Caenorhabditis elegans B0238.1 (Carboxylic ester hydrolase)

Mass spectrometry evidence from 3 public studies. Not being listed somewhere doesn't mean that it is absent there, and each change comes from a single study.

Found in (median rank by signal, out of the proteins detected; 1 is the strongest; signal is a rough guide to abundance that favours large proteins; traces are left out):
* dauer larva [rank 1000 of 3100 (1 study)]
* whole body [rank 2000 of 4900 (2 studies, 840 to 3100)]
* larva [rank 2300 of 3300 (1 study)]

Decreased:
* L3 larvae (exiting dauer) vs dauer larvae [whole daf-2(e1370) mutant Caenorhabditis elegans larvae]: 6.2-fold (n=3)
* daf-2(e1370) vs wild type, both at day 15 of adulthood [whole adult C. elegans worms]: 3.7-fold (n=4)